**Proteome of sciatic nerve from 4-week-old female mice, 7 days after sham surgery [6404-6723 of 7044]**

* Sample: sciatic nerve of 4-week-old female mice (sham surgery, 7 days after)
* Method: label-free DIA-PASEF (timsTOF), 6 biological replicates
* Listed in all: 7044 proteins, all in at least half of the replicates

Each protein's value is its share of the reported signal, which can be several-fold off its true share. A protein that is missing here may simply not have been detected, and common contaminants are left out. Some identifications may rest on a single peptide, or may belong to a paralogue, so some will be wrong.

6404. Tab3	5.8 ppm
6405. Oas3	5.8 ppm, found in 5 of 6
6406. Avl9	5.8 ppm, found in 4 of 6
6407. Mtrfr	5.8 ppm, found in 5 of 6
6408. Cnot4	5.8 ppm
6409. Gpr180	5.8 ppm
6410. Itpkc	5.7 ppm
6411. Ddx27	5.7 ppm, found in 4 of 6
6412. Daxx	5.7 ppm
6413. Prmt7	5.7 ppm, found in 5 of 6
6414. Smad3	5.7 ppm, found in 3 of 6
6415. Nop16	5.7 ppm, found in 4 of 6
6416. Tmem177	5.7 ppm, found in 5 of 6
6417. Maff/Mafg/Mafk	5.7 ppm, found in 3 of 6
6418. Mrpl32	5.7 ppm, found in 5 of 6
6419. Slc35b1	5.7 ppm, found in 5 of 6
6420. Cd1d1	5.7 ppm, found in 5 of 6
6421. Taf12	5.7 ppm, found in 4 of 6
6422. Pank3	5.7 ppm, found in 3 of 6
6423. Ttc33	5.7 ppm
6424. Snx29	5.7 ppm, found in 4 of 6
6425. Ehmt2	5.7 ppm, found in 4 of 6
6426. Casc3	5.6 ppm, found in 4 of 6
6427. Aatf	5.6 ppm, found in 4 of 6
6428. Ecscr	5.6 ppm, found in 3 of 6
6429. Clvs1/Clvs2	5.6 ppm, found in 5 of 6
6430. Chchd1	5.6 ppm, found in 5 of 6
6431. Mrtfa	5.6 ppm, found in 5 of 6
6432. Akr1c13	5.6 ppm, found in 4 of 6
6433. Ttbk2	5.6 ppm
6434. Hecw1	5.6 ppm, found in 5 of 6
6435. Rybp	5.6 ppm, found in 3 of 6
6436. Ano8	5.6 ppm
6437. Crygs	5.6 ppm, found in 3 of 6
6438. Arl14ep	5.6 ppm
6439. Samd4b	5.6 ppm, found in 4 of 6
6440. Hax1	5.6 ppm, found in 4 of 6
6441. Ttc19	5.6 ppm, found in 4 of 6
6442. Tmem176b	5.6 ppm
6443. Med20	5.6 ppm
6444. Wdr59	5.6 ppm, found in 5 of 6
6445. Mrpl20	5.6 ppm, found in 5 of 6
6446. Scaf1	5.6 ppm
6447. Dtnbp1	5.6 ppm
6448. Trmt10c	5.6 ppm, found in 3 of 6
6449. Znf511	5.5 ppm, found in 5 of 6
6450. Lrp4	5.5 ppm, found in 5 of 6
6451. Dlc1	5.5 ppm
6452. Cnnm2	5.5 ppm
6453. Pusl1	5.5 ppm
6454. Ppp1r14b	5.5 ppm, found in 4 of 6
6455. Pomk	5.5 ppm, found in 5 of 6
6456. Wdr35	5.5 ppm
6457. Fam107b	5.5 ppm, found in 5 of 6
6458. Spata5	5.5 ppm
6459. Wtap	5.5 ppm
6460. Elovl6	5.5 ppm, found in 3 of 6
6461. Agmo	5.5 ppm
6462. Ntng1	5.5 ppm, found in 5 of 6
6463. Rhod	5.5 ppm, found in 4 of 6
6464. Aox2	5.5 ppm, found in 5 of 6
6465. Map2k5	5.5 ppm
6466. Slx9	5.5 ppm, found in 4 of 6
6467. R3hcc1l	5.5 ppm, found in 3 of 6
6468. Eapp	5.5 ppm
6469. Tefm	5.5 ppm, found in 5 of 6
6470. Nsd3	5.5 ppm
6471. Men1	5.5 ppm, found in 4 of 6
6472. Med25	5.4 ppm
6473. Bysl	5.4 ppm, found in 5 of 6
6474. Lrrc15	5.4 ppm, found in 4 of 6
6475. Sanbr	5.4 ppm
6476. Mocs1	5.4 ppm
6477. Mapk11	5.4 ppm
6478. Dagla	5.4 ppm
6479. Pold2	5.4 ppm
6480. Cyp2j5/Cyp2j6	5.4 ppm, found in 4 of 6
6481. Gpatch11	5.4 ppm, found in 5 of 6
6482. Atf7	5.4 ppm, found in 5 of 6
6483. Anapc10	5.4 ppm, found in 4 of 6
6484. Ints11	5.4 ppm, found in 5 of 6
6485. Maf	5.4 ppm, found in 4 of 6
6486. Gtf2e2	5.4 ppm, found in 5 of 6
6487. Tmem50b	5.4 ppm, found in 4 of 6
6488. Coa3	5.4 ppm, found in 4 of 6
6489. Arhgap32	5.4 ppm, found in 5 of 6
6490. Ppil4	5.4 ppm, found in 3 of 6
6491. Ssh3	5.4 ppm, found in 5 of 6
6492. Hspb11	5.3 ppm, found in 5 of 6
6493. Foxo1	5.3 ppm, found in 5 of 6
6494. Dcaf1	5.3 ppm, found in 4 of 6
6495. Mid1	5.3 ppm, found in 5 of 6
6496. R3hcc1	5.3 ppm, found in 4 of 6
6497. Ercc4	5.3 ppm
6498. Decr2	5.3 ppm, found in 4 of 6
6499. Ciao3	5.3 ppm, found in 4 of 6
6500. Gadd45gip1	5.3 ppm, found in 4 of 6
6501. Smurf2	5.3 ppm, found in 4 of 6
6502. Baiap2l1	5.3 ppm
6503. Tex10	5.3 ppm, found in 4 of 6
6504. Ap5z1	5.3 ppm, found in 5 of 6
6505. Bace2	5.3 ppm, found in 5 of 6
6506. Mrpl53	5.3 ppm, found in 5 of 6
6507. Ccdc3	5.3 ppm, found in 4 of 6
6508. Znf593	5.3 ppm, found in 4 of 6
6509. Tesk1	5.3 ppm, found in 5 of 6
6510. Fbp2	5.3 ppm, found in 3 of 6
6511. Mcm3ap	5.3 ppm, found in 5 of 6
6512. Hsd3b7	5.3 ppm, found in 3 of 6
6513. Oasl2	5.3 ppm, found in 4 of 6
6514. Gnl3l	5.3 ppm
6515. Mrps18a	5.3 ppm, found in 4 of 6
6516. Dhx8	5.2 ppm, found in 5 of 6
6517. Crocc	5.2 ppm
6518. Rnf13	5.2 ppm, found in 5 of 6
6519. Pard3b	5.2 ppm
6520. Scube1/Scube2	5.2 ppm, found in 5 of 6
6521. Sema3c	5.2 ppm, found in 4 of 6
6522. Txnip	5.2 ppm
6523. Acacb	5.2 ppm, found in 3 of 6
6524. Cib1	5.2 ppm
6525. Oxnad1	5.2 ppm, found in 4 of 6
6526. Rab38	5.2 ppm, found in 3 of 6
6527. Otulinl	5.2 ppm, found in 4 of 6
6528. Syt7	5.2 ppm, found in 4 of 6
6529. Zmym4	5.2 ppm, found in 4 of 6
6530. Pck1	5.2 ppm, found in 4 of 6
6531. Trmt1	5.2 ppm, found in 3 of 6
6532. Gdap2	5.2 ppm, found in 5 of 6
6533. Cds1	5.2 ppm, found in 5 of 6
6534. Ehmt1	5.2 ppm
6535. Pomt2	5.2 ppm, found in 5 of 6
6536. Ing1	5.2 ppm, found in 3 of 6
6537. Cdk1	5.1 ppm, found in 4 of 6
6538. Ctdsp2	5.1 ppm, found in 4 of 6
6539. Ints10	5.1 ppm, found in 4 of 6
6540. Pigu	5.1 ppm, found in 4 of 6
6541. Kdm3a/Kdm3b	5.1 ppm, found in 4 of 6
6542. Csgalnact2	5.1 ppm
6543. Slc39a11	5.1 ppm, found in 4 of 6
6544. Lurap1	5.1 ppm
6545. Rgma	5.1 ppm, found in 4 of 6
6546. Pus10	5.1 ppm, found in 4 of 6
6547. Jmjd6	5.1 ppm
6548. Wac	5.1 ppm, found in 5 of 6
6549. Dimt1	5.1 ppm, found in 4 of 6
6550. Sgsm1	5.1 ppm, found in 4 of 6
6551. Pigo	5.1 ppm, found in 4 of 6
6552. Virma	5.1 ppm
6553. Prxl2c	5.1 ppm, found in 3 of 6
6554. Cwf19l1	5 ppm, found in 4 of 6
6555. Eif2ak4	5 ppm, found in 3 of 6
6556. Mt3	5 ppm, found in 5 of 6
6557. Lias	5 ppm, found in 4 of 6
6558. Nfkbia	5 ppm, found in 4 of 6
6559. Ppp1r14c	5 ppm, found in 5 of 6
6560. Alg13	5 ppm, found in 5 of 6
6561. Rexo4	5 ppm, found in 5 of 6
6562. Tmem53	5 ppm, found in 4 of 6
6563. Yju2	4.9 ppm
6564. Rabl2	4.9 ppm, found in 5 of 6
6565. Lrrn4cl	4.9 ppm, found in 4 of 6
6566. Ric8b	4.9 ppm, found in 5 of 6
6567. Krit1	4.9 ppm
6568. Mamdc2	4.9 ppm, found in 5 of 6
6569. Clec1a	4.9 ppm, found in 4 of 6
6570. Cox16	4.9 ppm, found in 4 of 6
6571. Med4	4.9 ppm, found in 5 of 6
6572. Tead1	4.9 ppm, found in 4 of 6
6573. Plxnc1	4.9 ppm, found in 5 of 6
6574. Cldn11	4.9 ppm
6575. Iqsec2	4.9 ppm, found in 5 of 6
6576. Slc66a2	4.9 ppm, found in 3 of 6
6577. Herc2	4.9 ppm, found in 4 of 6
6578. Igsf6	4.9 ppm, found in 3 of 6
6579. Depdc5	4.8 ppm, found in 5 of 6
6580. Nmnat3	4.8 ppm, found in 4 of 6
6581. Atg2a	4.8 ppm, found in 4 of 6
6582. Iqcb1	4.8 ppm
6583. Znf385a	4.8 ppm, found in 5 of 6
6584. Pdf	4.8 ppm
6585. Scoc	4.8 ppm, found in 3 of 6
6586. Champ1	4.8 ppm, found in 5 of 6
6587. Smim8	4.8 ppm, found in 3 of 6
6588. St3gal1	4.8 ppm, found in 4 of 6
6589. Gpsm2	4.8 ppm, found in 4 of 6
6590. Lrp6	4.8 ppm, found in 4 of 6
6591. Lmo4	4.7 ppm, found in 4 of 6
6592. Acvr1	4.7 ppm, found in 3 of 6
6593. Zmym2/Zmym5	4.7 ppm, found in 5 of 6
6594. Dapk2/Dapk3	4.7 ppm, found in 3 of 6
6595. Zfp37	4.7 ppm, found in 4 of 6
6596. Dipk1b	4.7 ppm, found in 3 of 6
6597. Frmd3	4.7 ppm, found in 5 of 6
6598. Lztr1	4.7 ppm
6599. Patj	4.7 ppm, found in 4 of 6
6600. Arl11	4.7 ppm, found in 4 of 6
6601. Plxna2/Plxna4	4.7 ppm
6602. Ddx31	4.7 ppm, found in 4 of 6
6603. Pan2	4.6 ppm, found in 4 of 6
6604. Dlk1	4.6 ppm, found in 5 of 6
6605. Gbgt1	4.6 ppm, found in 3 of 6
6606. Sec22a	4.6 ppm, found in 4 of 6
6607. F5	4.6 ppm, found in 3 of 6
6608. Pex6	4.6 ppm
6609. Hic1	4.6 ppm, found in 3 of 6
6610. Fars2	4.6 ppm, found in 4 of 6
6611. Garnl3	4.6 ppm, found in 3 of 6
6612. Rasgrp2	4.6 ppm
6613. Rbm19	4.6 ppm
6614. Npnt	4.6 ppm, found in 5 of 6
6615. Alkbh8	4.6 ppm, found in 3 of 6
6616. Dolk	4.6 ppm
6617. Zfand1	4.6 ppm, found in 3 of 6
6618. Smcr8	4.6 ppm, found in 5 of 6
6619. Cpxm1	4.6 ppm, found in 3 of 6
6620. Fat4	4.6 ppm, found in 4 of 6
6621. Wiz	4.6 ppm, found in 4 of 6
6622. Phyhd1	4.6 ppm, found in 4 of 6
6623. Lpcat4	4.6 ppm
6624. Arl6ip4	4.6 ppm, found in 4 of 6
6625. H2ac21/H2ax	4.6 ppm, found in 4 of 6
6626. Dnajc30	4.6 ppm, found in 5 of 6
6627. Mbd1	4.6 ppm, found in 3 of 6
6628. Eeig1	4.6 ppm, found in 4 of 6
6629. Sp2	4.5 ppm
6630. Wasf3	4.5 ppm, found in 5 of 6
6631. Egfl7	4.5 ppm, found in 4 of 6
6632. B4galnt1	4.5 ppm, found in 4 of 6
6633. Pus7l	4.5 ppm, found in 3 of 6
6634. Rgs19	4.5 ppm, found in 3 of 6
6635. Arhgef16	4.5 ppm, found in 4 of 6
6636. Bbs7	4.5 ppm, found in 4 of 6
6637. Hmg20a	4.5 ppm
6638. Cracd	4.5 ppm
6639. Pam16	4.5 ppm, found in 3 of 6
6640. Mospd1	4.5 ppm
6641. Hdac8	4.5 ppm, found in 4 of 6
6642. Nle1	4.5 ppm, found in 3 of 6
6643. Ap5b1	4.5 ppm
6644. Rbfox2	4.5 ppm
6645. Apbb2	4.5 ppm, found in 5 of 6
6646. Ncapd2	4.5 ppm, found in 3 of 6
6647. Rpp38	4.4 ppm
6648. Fes	4.4 ppm, found in 3 of 6
6649. Phc2/Phc3	4.4 ppm, found in 4 of 6
6650. Ccnh	4.4 ppm, found in 3 of 6
6651. Spire2	4.4 ppm, found in 4 of 6
6652. Sephs2	4.4 ppm, found in 5 of 6
6653. Pex10	4.4 ppm
6654. Map3k15/Map3k5	4.4 ppm, found in 4 of 6
6655. Tdg	4.4 ppm, found in 3 of 6
6656. Rc3h1	4.4 ppm, found in 3 of 6
6657. Ddn	4.4 ppm, found in 4 of 6
6658. Adgra2	4.4 ppm, found in 4 of 6
6659. Slc35f1	4.4 ppm, found in 4 of 6
6660. Cldn22	4.4 ppm
6661. Dpys	4.4 ppm, found in 3 of 6
6662. Notch1/Notch3	4.3 ppm, found in 5 of 6
6663. Esf1	4.3 ppm, found in 3 of 6
6664. Snupn	4.3 ppm, found in 3 of 6
6665. Asah2	4.3 ppm, found in 4 of 6
6666. Chuk	4.3 ppm
6667. Dcbld2	4.3 ppm, found in 5 of 6
6668. Kptn	4.3 ppm, found in 4 of 6
6669. Lrrc41	4.3 ppm, found in 5 of 6
6670. Suds3	4.3 ppm, found in 5 of 6
6671. Akap1	4.3 ppm, found in 4 of 6
6672. Alg3	4.3 ppm
6673. Mmgt1	4.3 ppm, found in 4 of 6
6674. Mnat1	4.3 ppm
6675. Tm6sf1	4.2 ppm, found in 4 of 6
6676. Pstpip1	4.2 ppm, found in 3 of 6
6677. Cdk13	4.2 ppm, found in 5 of 6
6678. Pum2	4.2 ppm, found in 3 of 6
6679. Fchsd1	4.2 ppm, found in 3 of 6
6680. Ero1b	4.2 ppm, found in 4 of 6
6681. Lrrc14	4.2 ppm
6682. Tmem41a	4.2 ppm, found in 4 of 6
6683. Sgf29	4.2 ppm, found in 5 of 6
6684. Trim24	4.2 ppm, found in 4 of 6
6685. Cyb5r4	4.2 ppm, found in 4 of 6
6686. Smg6	4.2 ppm, found in 3 of 6
6687. Rassf8	4.2 ppm, found in 4 of 6
6688. Snx10	4.2 ppm, found in 4 of 6
6689. Sh3gl3	4.2 ppm, found in 5 of 6
6690. Helb	4.2 ppm, found in 3 of 6
6691. Pik3ip1	4.2 ppm, found in 5 of 6
6692. Selenok	4.2 ppm, found in 4 of 6
6693. Serpina7	4.2 ppm, found in 3 of 6
6694. Plcl2	4.2 ppm, found in 4 of 6
6695. Aff4	4.2 ppm, found in 4 of 6
6696. Rgl1	4.1 ppm, found in 5 of 6
6697. Wipf3	4.1 ppm, found in 4 of 6
6698. Sdk2	4.1 ppm, found in 5 of 6
6699. Ltv1	4.1 ppm, found in 3 of 6
6700. Smtnl2	4.1 ppm, found in 3 of 6
6701. Tubgcp6	4.1 ppm, found in 4 of 6
6702. Ss18	4.1 ppm, found in 3 of 6
6703. Tprkb	4.1 ppm
6704. Slc23a2	4.1 ppm, found in 4 of 6
6705. Phrf1	4 ppm, found in 5 of 6
6706. Nme4	4 ppm, found in 4 of 6
6707. Nptx2	4 ppm, found in 3 of 6
6708. Ccdc137	4 ppm, found in 4 of 6
6709. Smyd3	4 ppm, found in 4 of 6
6710. Nprl3	4 ppm, found in 4 of 6
6711. Kif16b	4 ppm, found in 4 of 6
6712. Bfar	4 ppm, found in 4 of 6
6713. Camp	4 ppm, found in 3 of 6
6714. Ebag9	4 ppm, found in 5 of 6
6715. Agtr2	4 ppm, found in 4 of 6
6716. Mettl21A	4 ppm, found in 3 of 6
6717. Myh3/Myh4	4 ppm, found in 3 of 6
6718. Dph1	4 ppm, found in 4 of 6
6719. Pcsk2	4 ppm, found in 3 of 6
6720. Znf330	4 ppm, found in 3 of 6
6721. Cbx8	3.9 ppm, found in 3 of 6
6722. Pcdh19	3.9 ppm, found in 5 of 6
6723. Mup11/Mup17/Mup18/…	3.9 ppm, found in 3 of 6